# prune, Exopolyphosphatase PRUNE1 in Danio rerio

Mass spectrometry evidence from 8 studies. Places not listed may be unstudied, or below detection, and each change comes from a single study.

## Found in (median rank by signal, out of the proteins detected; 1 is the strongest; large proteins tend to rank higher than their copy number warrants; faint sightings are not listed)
• ventricle  #830 of 5000 (1 study)
• atrium  #1100 of 5300 (1 study)
• liver  #1100 of 5200 (1 study)
• PAC2 cells  #1500 of 6400 (1 study)
• larva  #2500 of 6000 (1 study)
• eye  #1800 of 2700 (1 study)
• larval trunk  #3000 of 6800 (1 study)
• embryo  #4000 of 7700 (1 study)
• sperm  #3200 of 4700 (1 study)